## Fkbp13 – Peptidylprolyl isomerase in Drosophila melanogaster

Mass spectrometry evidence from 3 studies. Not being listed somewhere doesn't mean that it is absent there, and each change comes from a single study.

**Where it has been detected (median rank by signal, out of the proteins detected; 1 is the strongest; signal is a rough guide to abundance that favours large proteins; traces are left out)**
• whole body [rank 490 of 3100 (1 study)]
• male accessory gland [rank 810 of 1500 (1 study)]

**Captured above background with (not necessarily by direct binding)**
• dSTING-MiniTurbo pull-down vs EGFP control — streptavidin pull-downs of biotinylated proteins from Drosophila S2 cells — 14× (n=6)